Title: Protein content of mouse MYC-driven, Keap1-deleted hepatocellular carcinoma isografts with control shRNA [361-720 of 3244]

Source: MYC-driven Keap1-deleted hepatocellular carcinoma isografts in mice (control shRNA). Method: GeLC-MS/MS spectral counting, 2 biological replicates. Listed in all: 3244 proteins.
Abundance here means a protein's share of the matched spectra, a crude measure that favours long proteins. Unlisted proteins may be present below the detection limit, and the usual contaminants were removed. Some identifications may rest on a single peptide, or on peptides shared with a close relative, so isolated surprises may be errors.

Fabp4 (Fatty acid-binding protein, adipocyte): 0.065%; Serpina1b (Alpha-1-antitrypsin 1-2): 0.064%; Ddx39a (ATP-dependent RNA helicase DDX39A): 0.064%; Arf5 (ADP-ribosylation factor 5): 0.064%; Cspg4 (Chondroitin sulfate proteoglycan 4): 0.064%; Fgg (Fibrinogen gamma chain): 0.064%; Ddx1 (ATP-dependent RNA helicase DDX1): 0.064%; Lrrc59 (Leucine-rich repeat-containing protein 59): 0.064%; Rps6 (Small ribosomal subunit protein eS6): 0.064%; Ndufa4 (Cytochrome c oxidase subunit NDUFA4): 0.064%; Atp6v1a (V-type proton ATPase catalytic subunit A): 0.064%; Blvrb (Flavin reductase (NADPH)): 0.064%; Rpl31 (Large ribosomal subunit protein eL31): 0.064%; Mdh1 (Malate dehydrogenase, cytoplasmic): 0.063%; Eif3l (Eukaryotic translation initiation factor 3 subunit L): 0.063%; Nme1 (Nucleoside diphosphate kinase A): 0.063%; Tst (Thiosulfate sulfurtransferase): 0.063%; Phb (Prohibitin): 0.063%; Rps14 (Small ribosomal subunit protein uS11): 0.063%; Cox4i1 (Cytochrome c oxidase subunit 4 isoform 1, mitochondrial): 0.062%; Hsd17b4 (Peroxisomal multifunctional enzyme type 2): 0.062%; Nono (Non-POU domain-containing octamer-binding protein): 0.062%; Sec23a (Protein transport protein Sec23A): 0.062%; G3bp1 (Ras GTPase-activating protein-binding protein 1): 0.062%; Tars1 (Threonine--tRNA ligase 1, cytoplasmic): 0.062%; Eftud2 (116 kDa U5 small nuclear ribonucleoprotein component): 0.061%; Arpc2 (Actin-related protein 2/3 complex subunit 2): 0.061%; Rpl15 (Large ribosomal subunit protein eL15): 0.061%; Vat1 (Synaptic vesicle membrane protein VAT-1 homolog): 0.061%.
Sfxn1 (Sideroflexin-1): 0.061%; Acadvl (Very long-chain specific acyl-CoA dehydrogenase, mitochondrial): 0.061%; Fh (Fumarate hydratase, mitochondrial): 0.061%; Anxa8 (Annexin A8): 0.061%; Hk2 (Hexokinase-2): 0.061%; Trim28 (Transcription intermediary factor 1-beta): 0.061%; Prpf8 (Pre-mRNA-processing-splicing factor 8): 0.061%; Clic4 (Chloride intracellular channel protein 4): 0.06%; Hspa1b (Heat shock 70 kDa protein 1B): 0.06%; Capg (Macrophage-capping protein): 0.06%; Ctnna1 (Catenin alpha-1): 0.06%; Ndufs1 (NADH-ubiquinone oxidoreductase 75 kDa subunit, mitochondrial): 0.06%; Rpl11 (Large ribosomal subunit protein uL5): 0.06%; Lap3 (Cytosol aminopeptidase): 0.06%; Prdx3 (Thioredoxin-dependent peroxide reductase, mitochondrial): 0.06%; Copb2 (Coatomer subunit beta'): 0.06%; Psmc5 (26S proteasome regulatory subunit 8): 0.06%; Snrnp200 (U5 small nuclear ribonucleoprotein 200 kDa helicase): 0.06%; Igf2r (Cation-independent mannose-6-phosphate receptor): 0.06%; Vwa5a (von Willebrand factor A domain-containing protein 5A): 0.06%; Hnrnpd (Heterogeneous nuclear ribonucleoprotein D0): 0.06%; Dhx15 (ATP-dependent RNA helicase DHX15): 0.06%; Rpl12 (Large ribosomal subunit protein uL11): 0.059%; Clic1 (Chloride intracellular channel protein 1): 0.059%; H6pd (GDH/6PGL endoplasmic bifunctional protein): 0.059%; Lgals3 (Galectin-3): 0.059%; Dpysl2 (Dihydropyrimidinase-related protein 2): 0.059%; Tpm1 (Tropomyosin alpha-1 chain): 0.059%; Rpl14 (Large ribosomal subunit protein eL14): 0.059%.
Psmc2 (26S proteasome regulatory subunit 7): 0.059%; Psmd11 (26S proteasome non-ATPase regulatory subunit 11): 0.059%; Dld (Dihydrolipoyl dehydrogenase, mitochondrial): 0.059%; Paics (Bifunctional phosphoribosylaminoimidazole carboxylase/phosphoribosylaminoimidazole succinocarboxamide synthetase): 0.059%; Arcn1 (Coatomer subunit delta): 0.059%; Oplah (5-oxoprolinase): 0.059%; Upf1 (Regulator of nonsense transcripts 1): 0.059%; Glul (Glutamine synthetase): 0.058%; Akr1c13 (Aldo-keto reductase family 1 member C13): 0.058%; Anpep (Aminopeptidase N): 0.058%; Rab14 (Ras-related protein Rab-14): 0.058%; Txnl1 (Thioredoxin-like protein 1): 0.058%; Gsta4 (Glutathione S-transferase A4): 0.058%; Hmgb1 (High mobility group protein B1): 0.058%; Kif5b (Kinesin-1 heavy chain): 0.058%; Psma1 (Proteasome subunit alpha type-1): 0.058%; Cyb5r3 (NADH-cytochrome b5 reductase 3): 0.058%; Gnb2 (Guanine nucleotide-binding protein G(I)/G(S)/G(T) subunit beta-2): 0.058%; Rps10 (Small ribosomal subunit protein eS10): 0.058%; Lars1 (Leucine--tRNA ligase, cytoplasmic): 0.058%; Ugt1a6 (UDP-glucuronosyltransferase 1A6): 0.057%; Slc25a13 (Calcium-binding mitochondrial carrier protein Aralar2): 0.057%; Mtap (S-methyl-5'-thioadenosine phosphorylase): 0.057%; Rpl22 (Large ribosomal subunit protein eL22): 0.057%; Ahsg (Alpha-2-HS-glycoprotein): 0.057%; Xpo1 (Exportin-1): 0.057%; Lta4h (Leukotriene A-4 hydrolase): 0.057%; Rab5c (Ras-related protein Rab-5C): 0.057%; Psmc3 (26S proteasome regulatory subunit 6A): 0.057%.
Tpm3 (Tropomyosin alpha-3 chain): 0.056%; Sec61b (Protein transport protein Sec61 subunit beta): 0.056%, detected in 1 of 2; Pklr (Pyruvate kinase PKLR): 0.056%; Xdh (Xanthine dehydrogenase/oxidase): 0.056%; Vps35 (Vacuolar protein sorting-associated protein 35): 0.056%; Nampt (Nicotinamide phosphoribosyltransferase): 0.056%; Scp2 (Non-specific lipid-transfer protein): 0.056%; Hnrnpab (Heterogeneous nuclear ribonucleoprotein A/B): 0.056%; Asl (Argininosuccinate lyase): 0.056%; Mthfd1l (Monofunctional C1-tetrahydrofolate synthase, mitochondrial): 0.056%; Vil1 (Villin-1): 0.056%; Tpm4 (Tropomyosin alpha-4 chain): 0.055%; Rpl18 (Large ribosomal subunit protein eL18): 0.055%; Rpl10a (Large ribosomal subunit protein uL1): 0.055%; Tfrc (Transferrin receptor protein 1): 0.055%; Rpl38 (Large ribosomal subunit protein eL38): 0.055%; Ssb (Lupus La protein homolog): 0.054%; Dpp3 (Dipeptidyl peptidase 3): 0.054%; Rcc2 (Protein RCC2): 0.054%; Ppa1 (Inorganic pyrophosphatase): 0.054%; Srm (Spermidine synthase): 0.054%; Ddost (Dolichyl-diphosphooligosaccharide--protein glycosyltransferase 48 kDa subunit): 0.054%; Psmc4 (26S proteasome regulatory subunit 6B): 0.054%; Gart (Trifunctional purine biosynthetic protein adenosine-3): 0.054%; Csrp2 (Cysteine and glycine-rich protein 2): 0.054%; Ipo7 (Importin-7): 0.054%; Rps12 (Small ribosomal subunit protein eS12): 0.053%; Psmd3 (26S proteasome non-ATPase regulatory subunit 3): 0.053%; Ybx1 (Y-box-binding protein 1): 0.053%.
Pgls (6-phosphogluconolactonase): 0.053%; Pfas (Phosphoribosylformylglycinamidine synthase): 0.053%; H1-1 (Histone H1.1): 0.053%; Lsm6 (U6 snRNA-associated Sm-like protein LSm6): 0.053%, detected in 1 of 2; Cstb (Cystatin-B): 0.053%; Apex1 (DNA repair nuclease/redox regulator APEX1): 0.052%; Jup (Junction plakoglobin): 0.052%; Immt (MICOS complex subunit Mic60): 0.052%; Cpt2 (Carnitine O-palmitoyltransferase 2, mitochondrial): 0.052%; Got1 (Aspartate aminotransferase, cytoplasmic): 0.052%; Rpl23 (Large ribosomal subunit protein uL14): 0.052%; Gmps (GMP synthase [glutamine-hydrolyzing]): 0.052%; Anxa7 (Annexin A7): 0.052%; Psmd6 (26S proteasome non-ATPase regulatory subunit 6): 0.052%; Aifm1 (Apoptosis-inducing factor 1, mitochondrial): 0.052%; Cluh (Clustered mitochondria protein homolog): 0.052%; Aars1 (Alanine--tRNA ligase, cytoplasmic): 0.052%; Gpd1l (Glycerol-3-phosphate dehydrogenase 1-like protein): 0.052%; Myl6 (Myosin light polypeptide 6): 0.051%; Sars1 (Serine--tRNA ligase, cytoplasmic): 0.051%; Psat1 (Phosphoserine aminotransferase): 0.051%; Cycs (Cytochrome c, somatic): 0.051%; Rab2a (Ras-related protein Rab-2A): 0.051%; Csad (Cysteine sulfinic acid decarboxylase): 0.051%; Mif (Macrophage migration inhibitory factor): 0.051%; Mapk3 (Mitogen-activated protein kinase 3): 0.051%; Hsph1 (Heat shock protein 105 kDa): 0.051%; Aldh1l1 (Cytosolic 10-formyltetrahydrofolate dehydrogenase): 0.051%; Hsd17b10 (3-hydroxyacyl-CoA dehydrogenase type-2): 0.051%.
Gnb1 (Guanine nucleotide-binding protein G(I)/G(S)/G(T) subunit beta-1): 0.051%; Tcea1 (Transcription elongation factor A protein 1): 0.051%; Ldhd (Probable D-lactate dehydrogenase, mitochondrial): 0.051%; Aprt (Adenine phosphoribosyltransferase): 0.051%; Adh5 (Alcohol dehydrogenase class-3): 0.05%; Etf1 (Eukaryotic peptide chain release factor subunit 1): 0.05%; Rap1b (Ras-related protein Rap-1b): 0.05%; Acadl (Long-chain specific acyl-CoA dehydrogenase, mitochondrial): 0.05%; Eif3e (Eukaryotic translation initiation factor 3 subunit E): 0.05%; Rps20 (Small ribosomal subunit protein uS10): 0.05%; Septin2 (Septin-2): 0.05%; Iqgap2 (Ras GTPase-activating-like protein IQGAP2): 0.05%; Pgm2 (Phosphopentomutase): 0.05%; Psma7 (Proteasome subunit alpha type-7): 0.05%; Asah1 (Acid ceramidase): 0.05%; Lonp1 (Lon protease homolog, mitochondrial): 0.05%; Adk (Adenosine kinase): 0.05%; Rps15 (Small ribosomal subunit protein uS19): 0.049%; Fam129b (Niban-like protein 1): 0.049%; Cox6b1 (Cytochrome c oxidase subunit 6B1): 0.049%; Rpl27a (Large ribosomal subunit protein uL15): 0.049%; Acsf2 (Medium-chain acyl-CoA ligase ACSF2, mitochondrial): 0.049%; Gpd2 (Glycerol-3-phosphate dehydrogenase, mitochondrial): 0.049%; Pc (Pyruvate carboxylase, mitochondrial): 0.049%; Macf1 (Microtubule-actin cross-linking factor 1, isoforms 1/2/3/4): 0.049%; Apoa1 (Apolipoprotein A-I): 0.049%; Tardbp (TAR DNA-binding protein 43): 0.048%; Hist1h2af (Histone H2A type 1-F): 0.048%; Sod1 (Superoxide dismutase [Cu-Zn]): 0.048%.
Ap2a1 (AP-2 complex subunit alpha-1): 0.048%; Puf60 (Poly(U)-binding-splicing factor PUF60): 0.048%; Kars1 (Lysine--tRNA ligase): 0.048%; Pebp1 (Phosphatidylethanolamine-binding protein 1): 0.048%; Mgst1 (Microsomal glutathione S-transferase 1): 0.048%; Rps24 (Small ribosomal subunit protein eS24): 0.048%; Eif4a3 (Eukaryotic initiation factor 4A-III): 0.048%; Sfn (14-3-3 protein sigma): 0.048%; Sf3b1 (Splicing factor 3B subunit 1): 0.048%; Ruvbl1 (RuvB-like 1): 0.048%; Rps19 (Small ribosomal subunit protein eS19): 0.048%; Nsun2 (RNA cytosine C(5)-methyltransferase NSUN2): 0.048%; Sardh (Sarcosine dehydrogenase, mitochondrial): 0.047%; Psmc6 (26S proteasome regulatory subunit 10B): 0.047%; Hnrnpul2 (Heterogeneous nuclear ribonucleoprotein U-like protein 2): 0.047%; Rtcb (RNA-splicing ligase RtcB homolog): 0.047%; Pygm (Glycogen phosphorylase, muscle form): 0.047%; Ces1d (Carboxylesterase 1D): 0.047%; Septin7 (Septin-7): 0.047%; Inmt (Indolethylamine N-methyltransferase): 0.047%; Iars1 (Isoleucine--tRNA ligase, cytoplasmic): 0.047%; Itgb1 (Integrin beta-1): 0.047%; Abce1 (ATP-binding cassette sub-family E member 1): 0.047%; Hdgf (Hepatoma-derived growth factor): 0.047%; Psma6 (Proteasome subunit alpha type-6): 0.047%; Arpc3 (Actin-related protein 2/3 complex subunit 3): 0.046%; Rbmxl1 (RNA binding motif protein, X-linked-like-1): 0.046%; Prmt1 (Protein arginine N-methyltransferase 1): 0.046%; Gusb (Beta-glucuronidase): 0.046%.
Hnrnph2 (Heterogeneous nuclear ribonucleoprotein H2): 0.046%; Lasp1 (LIM and SH3 domain protein 1): 0.046%; Septin11 (Septin-11): 0.046%; Fga (Fibrinogen alpha chain): 0.046%; Glg1 (Golgi apparatus protein 1): 0.046%; Dnaja1 (DnaJ homolog subfamily A member 1): 0.046%; Mars1 (Methionine--tRNA ligase, cytoplasmic): 0.046%; Gdi1 (Rab GDP dissociation inhibitor alpha): 0.046%; Entpd5 (Ectonucleoside triphosphate diphosphohydrolase 5): 0.045%; Coro1a (Coronin-1A): 0.045%; Pcna (Proliferating cell nuclear antigen): 0.045%; Dnm2 (Dynamin-2): 0.045%; Uap1l1 (UDP-N-acetylhexosamine pyrophosphorylase-like protein 1): 0.045%; Atxn10 (Ataxin-10): 0.045%; Crabp1 (Cellular retinoic acid-binding protein 1): 0.045%; Mtarc2 (Mitochondrial amidoxime reducing component 2): 0.045%; Ak3 (GTP:AMP phosphotransferase AK3, mitochondrial): 0.045%; Hnrnpc (Heterogeneous nuclear ribonucleoproteins C1/C2): 0.045%; Pitrm1 (Presequence protease, mitochondrial): 0.044%; Rpl27 (Large ribosomal subunit protein eL27): 0.044%; Gclm (Glutamate--cysteine ligase regulatory subunit): 0.044%; Khsrp (Far upstream element-binding protein 2): 0.044%; Acads (Short-chain specific acyl-CoA dehydrogenase, mitochondrial): 0.044%; Fbln2 (Fibulin-2): 0.044%; Rab10 (Ras-related protein Rab-10): 0.044%; Pgrmc1 (Membrane-associated progesterone receptor component 1): 0.044%; Rab11b (Ras-related protein Rab-11B): 0.044%; Mttp (Microsomal triglyceride transfer protein large subunit): 0.044%; Csrp1 (Cysteine and glycine-rich protein 1): 0.044%.
Ruvbl2 (RuvB-like 2): 0.044%; Prpf19 (Pre-mRNA-processing factor 19): 0.043%; Vdac2 (Non-selective voltage-gated ion channel VDAC2): 0.043%; Tmpo (Lamina-associated polypeptide 2, isoforms beta/delta/epsilon/gamma): 0.043%; Mtco2 (Cytochrome c oxidase subunit 2): 0.043%; Arpc4 (Actin-related protein 2/3 complex subunit 4): 0.043%; Tnpo1 (Transportin-1): 0.043%; Calm1 (Calmodulin): 0.043%; Txndc5 (Thioredoxin domain-containing protein 5): 0.043%; Psmc1 (26S proteasome regulatory subunit 4): 0.043%; Aldh9a1 (4-trimethylaminobutyraldehyde dehydrogenase): 0.043%; Serpinb5 (Serpin B5): 0.043%; Acaa1a (3-ketoacyl-CoA thiolase A, peroxisomal): 0.043%; Tpp2 (Tripeptidyl-peptidase 2): 0.043%; Fkbp1a (Peptidyl-prolyl cis-trans isomerase FKBP1A): 0.043%; Psme1 (Proteasome activator complex subunit 1): 0.043%; Ndufv1 (NADH dehydrogenase [ubiquinone] flavoprotein 1, mitochondrial): 0.043%; Bzw1 (Basic leucine zipper and W2 domain-containing protein 1): 0.043%; Rpl24 (Large ribosomal subunit protein eL24): 0.043%; Slc3a2 (Amino acid transporter heavy chain SLC3A2): 0.043%; Lamc1 (Laminin subunit gamma-1): 0.042%; Tpt1 (Translationally-controlled tumor protein): 0.042%; Acaa2 (3-ketoacyl-CoA thiolase, mitochondrial): 0.042%; Psmd13 (26S proteasome non-ATPase regulatory subunit 13): 0.042%; Naca (Nascent polypeptide-associated complex subunit alpha, muscle-specific form): 0.042%; Ide (Insulin-degrading enzyme): 0.042%; Thbs2 (Thrombospondin-2): 0.042%; Atp5f1c (ATP synthase F(1) complex subunit gamma, mitochondrial): 0.042%; Rpl28 (Large ribosomal subunit protein eL28): 0.042%.
Prdx4 (Peroxiredoxin-4): 0.042%; Atp5pb (ATP synthase peripheral stalk subunit b, mitochondrial): 0.042%; Eea1 (Early endosome antigen 1): 0.042%; Aldh1a1 (Aldehyde dehydrogenase 1A1): 0.042%; Akr7a2 (Aflatoxin B1 aldehyde reductase member 2): 0.042%; Mat2a (S-adenosylmethionine synthase isoform type-2): 0.042%; Atp6v1b2 (V-type proton ATPase subunit B, brain isoform): 0.042%; Nars1 (Asparagine--tRNA ligase, cytoplasmic): 0.042%; Bola2 (BolA-like protein 2): 0.042%, detected in 1 of 2; Capza2 (F-actin-capping protein subunit alpha-2): 0.042%; Idh3a (Isocitrate dehydrogenase [NAD] subunit alpha, mitochondrial): 0.042%; Ttll12 (Tubulin--tyrosine ligase-like protein 12): 0.042%; S100a9 (Protein S100-A9): 0.041%; Pdhb (Pyruvate dehydrogenase E1 component subunit beta, mitochondrial): 0.041%; Ctsz (Cathepsin Z): 0.041%; Rpl13a (Large ribosomal subunit protein uL13): 0.041%; Eif3g (Eukaryotic translation initiation factor 3 subunit G): 0.041%; Psma2 (Proteasome subunit alpha type-2): 0.041%; Farsb (Phenylalanine--tRNA ligase beta subunit): 0.041%; Pygb (Glycogen phosphorylase, brain form): 0.041%; Fus (RNA-binding protein FUS): 0.041%; Myh10 (Myosin-10): 0.041%; Aldh18a1 (Delta-1-pyrroline-5-carboxylate synthase): 0.041%; Eif6 (Eukaryotic translation initiation factor 6): 0.04%; Cyc1 (Cytochrome c1, heme protein, mitochondrial): 0.04%; Rtn4 (Reticulon-4): 0.04%; Aldh4a1 (Delta-1-pyrroline-5-carboxylate dehydrogenase, mitochondrial): 0.04%; Esyt1 (Extended synaptotagmin-1): 0.04%; Hprt1 (Hypoxanthine-guanine phosphoribosyltransferase): 0.04%.
Letm1 (Mitochondrial proton/calcium exchanger protein): 0.04%; Psmd12 (26S proteasome non-ATPase regulatory subunit 12): 0.04%; Efhd2 (EF-hand domain-containing protein D2): 0.04%; Ahsa1 (Activator of 90 kDa heat shock protein ATPase homolog 1): 0.04%; Cmpk1 (UMP-CMP kinase): 0.039%; Sh3bgrl3 (SH3 domain-binding glutamic acid-rich-like protein 3): 0.039%, detected in 1 of 2; Sae1 (SUMO-activating enzyme subunit 1): 0.039%; Dlst (Dihydrolipoyllysine-residue succinyltransferase component of 2-oxoglutarate dehydrogenase complex, mitochondrial): 0.039%; Rpl26 (Large ribosomal subunit protein uL24): 0.039%; Aox3 (Aldehyde oxidase 3): 0.039%; Impdh2 (Inosine-5'-monophosphate dehydrogenase 2): 0.039%; Rpl21 (Large ribosomal subunit protein eL21): 0.039%; Rpl9 (Large ribosomal subunit protein uL6): 0.039%; Psmb5 (Proteasome subunit beta type-5): 0.039%; Mug1 (Murinoglobulin-1): 0.039%; Erp29 (Endoplasmic reticulum resident protein 29): 0.039%; Myh11 (Myosin-11): 0.039%; Por (NADPH--cytochrome P450 reductase): 0.039%; Psmb1 (Proteasome subunit beta type-1): 0.039%; Sec23b (Protein transport protein Sec23B): 0.038%; Suclg2 (Succinate--CoA ligase [GDP-forming] subunit beta, mitochondrial): 0.038%; Psmd5 (26S proteasome non-ATPase regulatory subunit 5): 0.038%; Adsl (Adenylosuccinate lyase): 0.038%; Acaca (Acetyl-CoA carboxylase 1): 0.038%; Samhd1 (Deoxynucleoside triphosphate triphosphohydrolase SAMHD1): 0.038%; Uso1 (General vesicular transport factor p115): 0.038%; Pcbd1 (Pterin-4-alpha-carbinolamine dehydratase): 0.038%; Rpl18a (Large ribosomal subunit protein eL20): 0.038%; Rnpep (Aminopeptidase B): 0.038%.
Spr (Sepiapterin reductase): 0.038%; Rap1a (Ras-related protein Rap-1A): 0.038%; Pdxk (Pyridoxal kinase): 0.038%; Tln2 (Talin-2): 0.038%; Eif3d (Eukaryotic translation initiation factor 3 subunit D): 0.038%; Twf1 (Twinfilin-1): 0.038%; Thbs1 (Thrombospondin-1): 0.037%; Rangap1 (Ran GTPase-activating protein 1): 0.037%; Apoe (Apolipoprotein E): 0.037%; Sf3a1 (Splicing factor 3A subunit 1): 0.037%; Strap (Serine-threonine kinase receptor-associated protein): 0.037%; Fbl (rRNA 2'-O-methyltransferase fibrillarin): 0.037%; Mapk1 (Mitogen-activated protein kinase 1): 0.037%; Rps17 (Small ribosomal subunit protein eS17): 0.037%; Sdhb (Succinate dehydrogenase [ubiquinone] iron-sulfur subunit, mitochondrial): 0.037%; Npepps (Puromycin-sensitive aminopeptidase): 0.037%; Acox2 (Peroxisomal acyl-coenzyme A oxidase 2): 0.037%; Tmed10 (Transmembrane emp24 domain-containing protein 10): 0.037%; Decr1 (2,4-dienoyl-CoA reductase [(3E)-enoyl-CoA-producing], mitochondrial): 0.037%; Ubl5 (Ubiquitin-like protein 5): 0.037%, detected in 1 of 2; Sri (Sorcin): 0.036%; Echs1 (Enoyl-CoA hydratase, mitochondrial): 0.036%; Psmb2 (Proteasome subunit beta type-2): 0.036%; Eif3i (Eukaryotic translation initiation factor 3 subunit I): 0.036%; Ppid (Peptidyl-prolyl cis-trans isomerase D): 0.036%; Gbe1 (1,4-alpha-glucan-branching enzyme): 0.036%; H1-5 (Histone H1.5): 0.036%; Nomo1 (BOS complex subunit NOMO1): 0.036%; Eif3m (Eukaryotic translation initiation factor 3 subunit M): 0.036%.
Psmb6 (Proteasome subunit beta type-6): 0.036%; Cyfip1 (Cytoplasmic FMR1-interacting protein 1): 0.036%; Psma3 (Proteasome subunit alpha type-3): 0.036%; Gspt1 (Eukaryotic peptide chain release factor GTP-binding subunit ERF3A): 0.036%; Hp (Haptoglobin): 0.036%; Srsf2 (Serine/arginine-rich splicing factor 2): 0.036%; Usp9x (Ubiquitin carboxyl-terminal hydrolase 9X): 0.035%; Elavl1 (ELAV-like protein 1): 0.035%; Set (Protein SET): 0.035%; Vasp (Vasodilator-stimulated phosphoprotein): 0.035%; Otub1 (Ubiquitin thioesterase OTUB1): 0.035%; Cfb (Complement factor B): 0.035%.